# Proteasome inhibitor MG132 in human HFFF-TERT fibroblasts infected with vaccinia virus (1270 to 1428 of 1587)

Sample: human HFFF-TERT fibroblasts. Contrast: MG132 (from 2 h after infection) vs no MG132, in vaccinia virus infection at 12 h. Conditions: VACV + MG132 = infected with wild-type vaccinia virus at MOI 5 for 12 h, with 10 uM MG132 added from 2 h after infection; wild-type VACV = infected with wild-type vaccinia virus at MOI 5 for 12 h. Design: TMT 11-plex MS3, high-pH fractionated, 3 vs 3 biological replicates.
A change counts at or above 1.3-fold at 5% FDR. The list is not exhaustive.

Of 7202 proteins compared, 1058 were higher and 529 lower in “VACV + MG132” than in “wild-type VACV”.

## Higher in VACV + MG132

| symbol | protein | matched species | fold change | q |
| --- | --- | --- | --- | --- |
| TCAF1 | TRPM8 channel-associated factor 1 | Homo sapiens | 1.4x | 1e-05 |
| IRF2BP2 | Interferon regulatory factor 2-binding protein 2 | Homo sapiens | 1.4x | 0.0003 |
| SP2 | Transcription factor Sp2 | Homo sapiens | 1.4x | 4e-05 |
| TENM2 | Teneurin-2 | Homo sapiens | 1.4x | 1e-05 |
| C1RL | Complement C1r subcomponent-like protein | Homo sapiens | 1.4x | 0.0003 |
| NYNRIN | Protein NYNRIN | Homo sapiens | 1.4x | 9e-05 |
| NCOR2 | Nuclear receptor corepressor 2 | Homo sapiens | 1.4x | 5e-06 |
| BAG6 | Large proline-rich protein BAG6 | Homo sapiens | 1.4x | 6e-06 |
| GNA12 | Guanine nucleotide-binding protein subunit alpha-12 | Homo sapiens | 1.4x | 0.0001 |
| TPX2 | Targeting protein for Xklp2 | Homo sapiens | 1.4x | 5e-06 |
| RHBDF1 | Inactive rhomboid protein 1 | Homo sapiens | 1.4x | 0.0003 |
| FBXW8 | F-box/WD repeat-containing protein 8 | Homo sapiens | 1.4x | 7e-06 |
| CDK9 | Cyclin-dependent kinase 9 | Homo sapiens | 1.4x | 7e-05 |
| NSA2 | Ribosome biogenesis protein NSA2 homolog | Homo sapiens | 1.4x | 6e-06 |
| AJUBA | LIM domain-containing protein ajuba | Homo sapiens | 1.4x | 1e-05 |
| TRIM27 | Zinc finger protein RFP | Homo sapiens | 1.4x | 0.0001 |
| TSPAN9 | Tetraspanin-9 | Homo sapiens | 1.4x | 7e-05 |
| MGA | MAX gene-associated protein | Homo sapiens | 1.4x | 7e-06 |
| PHC2 | Polyhomeotic-like protein 2 | Homo sapiens | 1.4x | 7e-06 |
| IBTK | Inhibitor of Bruton tyrosine kinase | Homo sapiens | 1.4x | 6e-06 |
| SSBP3 | Single-stranded DNA-binding protein 3 | Homo sapiens | 1.4x | 2e-05 |
| PBX1 | Pre-B-cell leukemia transcription factor 1 | Homo sapiens | 1.4x | 3e-05 |
| MKRN2 | E3 ubiquitin-protein ligase makorin-2 | Homo sapiens | 1.4x | 6e-06 |
| OPG027 | Interferon antagonist OPG027 | Vaccinia virus | 1.4x | 6e-06 |
| TNIP2 | TNFAIP3-interacting protein 2 | Homo sapiens | 1.4x | 3e-05 |
| MED21 | Mediator of RNA polymerase II transcription subunit 21 | Homo sapiens | 1.4x | 0.0002 |
| CENPQ | Centromere protein Q | Homo sapiens | 1.4x | 2e-05 |
| CD63 | CD63 antigen | Homo sapiens | 1.4x | 0.01 |
| CYTH3 | Cytohesin-3 | Homo sapiens | 1.4x | 4e-06 |
| PNMA2 | Paraneoplastic antigen Ma2 | Homo sapiens | 1.4x | 5e-05 |
| UPF3A | Regulator of nonsense transcripts 3A | Homo sapiens | 1.4x | 2e-05 |
| SDCBP | Syntenin-1 | Homo sapiens | 1.4x | 7e-06 |
| WNT5B | Protein Wnt-5b | Homo sapiens | 1.4x | 7e-06 |
| TRPS1 | Zinc finger transcription factor Trps1 | Homo sapiens | 1.4x | 2e-05 |
| TRIM32 | E3 ubiquitin-protein ligase TRIM32 | Homo sapiens | 1.4x | 7e-06 |
| E2F3 | Transcription factor E2F3 | Homo sapiens | 1.4x | 7e-05 |
| DCBLD2 | Discoidin, CUB and LCCL domain-containing protein 2 | Homo sapiens | 1.4x | 0.0004 |
| ZNF768 | Zinc finger protein 768 | Homo sapiens | 1.4x | 0.0001 |
| LRP12 | Low-density lipoprotein receptor-related protein 12 | Homo sapiens | 1.4x | 4e-05 |
| RNASEH1 | Ribonuclease H1 | Homo sapiens | 1.4x | 1e-05 |
| FADS1 | Acyl-CoA (8-3)-desaturase | Homo sapiens | 1.4x | 0.0002 |
| ADCY3 | Adenylate cyclase type 3 | Homo sapiens | 1.4x | 0.0004 |
| MED6 | Mediator of RNA polymerase II transcription subunit 6 | Homo sapiens | 1.4x | 6e-06 |
| FAM8A1 | Protein FAM8A1 | Homo sapiens | 1.4x | 0.0003 |
| ADAMTS4 | A disintegrin and metalloproteinase with thrombospondin motifs 4 | Homo sapiens | 1.4x | 7e-06 |
| CP | Ceruloplasmin | Homo sapiens | 1.4x | 2e-05 |
| PHETA2 | Sesquipedalian-2 | Homo sapiens | 1.4x | 0.0001 |
| ZFHX3 | Zinc finger homeobox protein 3 | Homo sapiens | 1.4x | 0.0007 |
| NCOA3 | Nuclear receptor coactivator 3 | Homo sapiens | 1.4x | 7e-06 |
| TLL2 | Tolloid-like protein 2 | Homo sapiens | 1.4x | 0.0001 |
| NLRP1 | NACHT, LRR and PYD domains-containing protein 1 | Homo sapiens | 1.4x | 3e-05 |
| PRPF18 | Pre-mRNA-splicing factor 18 | Homo sapiens | 1.4x | 8e-06 |
| WWTR1 | WW domain-containing transcription regulator protein 1 | Homo sapiens | 1.4x | 0.0007 |
| RAB22A | Ras-related protein Rab-22A | Homo sapiens | 1.4x | 0.0001 |
| ATP6AP1 | V-type proton ATPase subunit S1 | Homo sapiens | 1.4x | 4e-05 |
| DDX49 | Probable ATP-dependent RNA helicase DDX49 | Homo sapiens | 1.4x | 2e-05 |
| FANCD2 | Fanconi anemia group D2 protein | Homo sapiens | 1.4x | 0.0001 |
| CCSER2 | Serine-rich coiled-coil domain-containing protein 2 | Homo sapiens | 1.4x | 4e-05 |
| BAP1 | Ubiquitin carboxyl-terminal hydrolase BAP1 | Homo sapiens | 1.4x | 2e-05 |
| WWP2 | NEDD4-like E3 ubiquitin-protein ligase WWP2 | Homo sapiens | 1.4x | 8e-06 |
| ERCC1 | DNA excision repair protein ERCC-1 | Homo sapiens | 1.4x | 8e-06 |
| YME1L1 | ATP-dependent zinc metalloprotease YME1L1 | Homo sapiens | 1.4x | 8e-05 |
| KIDINS220 | Kinase D-interacting substrate of 220 kDa | Homo sapiens | 1.4x | 7e-06 |
| RNF13 | E3 ubiquitin-protein ligase RNF13 | Homo sapiens | 1.4x | 0.002 |
| CIZ1 | Cip1-interacting zinc finger protein | Homo sapiens | 1.4x | 8e-06 |
| C5orf24 | UPF0461 protein C5orf24 | Homo sapiens | 1.4x | 2e-05 |
| CEP131 | Centrosomal protein of 131 kDa | Homo sapiens | 1.4x | 8e-06 |
| SIPA1L2 | Signal-induced proliferation-associated 1-like protein 2 | Homo sapiens | 1.4x | 2e-05 |
| ULK1 | Serine/threonine-protein kinase ULK1 | Homo sapiens | 1.4x | 0.0001 |
| PLAUR | Urokinase plasminogen activator surface receptor | Homo sapiens | 1.4x | 1e-05 |
| MZT2B | Mitotic-spindle organizing protein 2B | Homo sapiens | 1.4x | 2e-05 |
| CSNK1G3 | Casein kinase I isoform gamma-3 | Homo sapiens | 1.4x | 0.002 |
| LZTR1 | Leucine-zipper-like transcriptional regulator 1 | Homo sapiens | 1.4x | 9e-05 |
| ATF7IP | Activating transcription factor 7-interacting protein 1 | Homo sapiens | 1.4x | 8e-06 |
| LAMA4 | Laminin subunit alpha-4 | Homo sapiens | 1.4x | 9e-06 |
| SPRY4 | Protein sprouty homolog 4 | Homo sapiens | 1.4x | 3e-05 |
| RCOR1 | REST corepressor 1 | Homo sapiens | 1.4x | 4e-05 |
| COA4 | Cytochrome c oxidase assembly factor 4 homolog, mitochondrial | Homo sapiens | 1.4x | 2e-05 |
| CLEC3B | Tetranectin | Homo sapiens | 1.4x | 7e-05 |
| PI4K2B | Phosphatidylinositol 4-kinase type 2-beta | Homo sapiens | 1.4x | 7e-05 |
| L3MBTL2 | Lethal(3)malignant brain tumor-like protein 2 | Homo sapiens | 1.4x | 4e-05 |
| MPHOSPH9 | M-phase phosphoprotein 9 | Homo sapiens | 1.4x | 0.02 |
| SLC12A6 | Solute carrier family 12 member 6 | Homo sapiens | 1.4x | 0.0002 |
| SH3PXD2A | SH3 and PX domain-containing protein 2A | Homo sapiens | 1.4x | 9e-06 |
| CCDC71 | Coiled-coil domain-containing protein 71 | Homo sapiens | 1.4x | 4e-05 |
| WTIP | Wilms tumor protein 1-interacting protein | Homo sapiens | 1.4x | 0.004 |
| HES1 | Transcription factor HES-1 | Homo sapiens | 1.4x | 5e-05 |
| OPG134 | Intermediate transcription factor 3 small subunit | Vaccinia virus | 1.4x | 1e-05 |
| POLR2J | DNA-directed RNA polymerase II subunit RPB11-a | Homo sapiens | 1.4x | 9e-06 |
| CASP2 | Caspase-2 | Homo sapiens | 1.4x | 7e-05 |
| TRPM4 | Transient receptor potential cation channel subfamily M member 4 | Homo sapiens | 1.4x | 0.009 |
| MIB1 | E3 ubiquitin-protein ligase MIB1 | Homo sapiens | 1.4x | 9e-06 |
| OBSL1 | Obscurin-like protein 1 | Homo sapiens | 1.4x | 1e-05 |
| SLX9 | Ribosome biogenesis protein SLX9 homolog | Homo sapiens | 1.4x | 3e-05 |
| PLXND1 | Plexin-D1 | Homo sapiens | 1.4x | 3e-05 |
| DHX32 | Putative pre-mRNA-splicing factor ATP-dependent RNA helicase DHX32 | Homo sapiens | 1.4x | 5e-05 |
| SYDE1 | Rho GTPase-activating protein SYDE1 | Homo sapiens | 1.4x | 6e-05 |
| TMEM154 | Transmembrane protein 154 | Homo sapiens | 1.4x | 0.01 |
| PARP12 | Protein mono-ADP-ribosyltransferase PARP12 | Homo sapiens | 1.4x | 0.0003 |
| POLR2C | DNA-directed RNA polymerase II subunit RPB3 | Homo sapiens | 1.4x | 1e-05 |
| ARF6 | ADP-ribosylation factor 6 | Homo sapiens | 1.4x | 0.02 |
| LOXL2 | Lysyl oxidase homolog 2 | Homo sapiens | 1.4x | 1e-05 |
| ZNF131 | Zinc finger protein 131 | Homo sapiens | 1.4x | 0.0003 |
| DDX24 | ATP-dependent RNA helicase DDX24 | Homo sapiens | 1.4x | 1e-05 |
| MET | Hepatocyte growth factor receptor | Homo sapiens | 1.4x | 3e-05 |
| DHDDS | Dehydrodolichyl diphosphate synthase complex subunit DHDDS | Homo sapiens | 1.4x | 0.0004 |
| SLC7A1 | High affinity cationic amino acid transporter 1 | Homo sapiens | 1.4x | 0.008 |
| SLFN11 | Schlafen family member 11 | Homo sapiens | 1.4x | 8e-06 |
| COLEC12 | Collectin-12 | Homo sapiens | 1.4x | 4e-05 |
| MEF2D | Myocyte-specific enhancer factor 2D | Homo sapiens | 1.4x | 1e-05 |
| PHF21A | PHD finger protein 21A | Homo sapiens | 1.4x | 2e-05 |
| CHD9 | Chromodomain-helicase-DNA-binding protein 9 | Homo sapiens | 1.4x | 5e-05 |
| DNAJB4 | DnaJ homolog subfamily B member 4 | Homo sapiens | 1.4x | 1e-05 |
| HAUS1 | HAUS augmin-like complex subunit 1 | Homo sapiens | 1.4x | 2e-05 |
| AZI2 | 5-azacytidine-induced protein 2 | Homo sapiens | 1.4x | 2e-05 |
| IFT57 | Intraflagellar transport protein 57 homolog | Homo sapiens | 1.4x | 2e-05 |
| KAT7 | Histone acetyltransferase KAT7 | Homo sapiens | 1.4x | 2e-05 |
| SLIT2 | Slit homolog 2 protein | Homo sapiens | 1.4x | 0.0002 |
| ENTPD7 | Ectonucleoside triphosphate diphosphohydrolase 7 | Homo sapiens | 1.4x | 0.0001 |
| RPS19BP1 | Active regulator of SIRT1 | Homo sapiens | 1.4x | 1e-05 |
| RPF1 | Ribosome production factor 1 | Homo sapiens | 1.4x | 0.007 |
| PLEKHG2 | Pleckstrin homology domain-containing family G member 2 | Homo sapiens | 1.4x | 0.0003 |
| CHPF2 | Chondroitin sulfate glucuronyltransferase | Homo sapiens | 1.4x | 4e-05 |
| CNOT8 | CCR4-NOT transcription complex subunit 8 | Homo sapiens | 1.4x | 0.0005 |
| SERPINB7 | Serpin B7 | Homo sapiens | 1.4x | 2e-05 |
| LATS1 | Serine/threonine-protein kinase LATS1 | Homo sapiens | 1.4x | 2e-05 |
| CDH11 | Cadherin-11 | Homo sapiens | 1.4x | 1e-05 |
| UST | Uronyl 2-sulfotransferase | Homo sapiens | 1.4x | 0.0003 |
| CALCOCO1 | Calcium-binding and coiled-coil domain-containing protein 1 | Homo sapiens | 1.4x | 3e-05 |
| DNTTIP2 | Deoxynucleotidyltransferase terminal-interacting protein 2 | Homo sapiens | 1.4x | 1e-05 |
| NOTCH1 | Neurogenic locus notch homolog protein 1 | Homo sapiens | 1.4x | 2e-05 |
| DIMT1 | Dimethyladenosine transferase | Homo sapiens | 1.4x | 1e-05 |
| TYK2 | Non-receptor tyrosine-protein kinase TYK2 | Homo sapiens | 1.4x | 0.0003 |
| ZNF24 | Zinc finger protein 24 | Homo sapiens | 1.4x | 0.001 |
| TTC7A | Tetratricopeptide repeat protein 7A | Homo sapiens | 1.4x | 4e-05 |
| RING1 | E3 ubiquitin-protein ligase RING1 | Homo sapiens | 1.4x | 1e-05 |
| IGFBP4 | Insulin-like growth factor-binding protein 4 | Homo sapiens | 1.4x | 0.001 |
| CDR2L | Cerebellar degeneration-related protein 2-like | Homo sapiens | 1.4x | 4e-05 |
| AFAP1L1 | Actin filament-associated protein 1-like 1 | Homo sapiens | 1.4x | 2e-05 |
| ERBB2 | Receptor tyrosine-protein kinase erbB-2 | Homo sapiens | 1.4x | 2e-05 |
| SMARCA1 | SWI/SNF-related matrix-associated actin-dependent regulator of chromatin subfamily A member 1 | Homo sapiens | 1.4x | 1e-05 |
| CYP51A1 | Lanosterol 14-alpha demethylase | Homo sapiens | 1.4x | 1e-05 |
| ELL | RNA polymerase II elongation factor ELL | Homo sapiens | 1.4x | 2e-05 |
| MAP3K1 | Mitogen-activated protein kinase kinase kinase 1 | Homo sapiens | 1.4x | 0.0002 |
| BAG3 | BAG family molecular chaperone regulator 3 | Homo sapiens | 1.4x | 1e-05 |
| CDKN1B | Cyclin-dependent kinase inhibitor 1B | Homo sapiens | 1.4x | 5e-05 |
| PDE4DIP | Myomegalin | Homo sapiens | 1.4x | 1e-05 |
| BRMS1L | Breast cancer metastasis-suppressor 1-like protein | Homo sapiens | 1.4x | 1e-05 |
| NSD2 | Histone-lysine N-methyltransferase NSD2 | Homo sapiens | 1.4x | 1e-05 |
| PHLDA1 | Pleckstrin homology-like domain family A member 1 | Homo sapiens | 1.4x | 5e-05 |
| ZEB1 | Zinc finger E-box-binding homeobox 1 | Homo sapiens | 1.4x | 2e-05 |
| FNDC3B | Fibronectin type III domain-containing protein 3B | Homo sapiens | 1.4x | 1e-05 |
| HECW1 | E3 ubiquitin-protein ligase HECW1 | Homo sapiens | 1.4x | 0.0004 |
| PLD1 | Phospholipase D1 | Homo sapiens | 1.4x | 0.0008 |
| OPG131 | DNA-directed RNA polymerase 19 kDa subunit | Vaccinia virus | 1.4x | 3e-05 |
| SIX4 | Homeobox protein SIX4 | Homo sapiens | 1.4x | 0.002 |
| RAC2 | Ras-related C3 botulinum toxin substrate 2 | Homo sapiens | 1.4x | 0.001 |
| KATNA1 | Katanin p60 ATPase-containing subunit A1 | Homo sapiens | 1.4x | 2e-05 |
| GLUL | Glutamine synthetase | Homo sapiens | 1.4x | 1e-05 |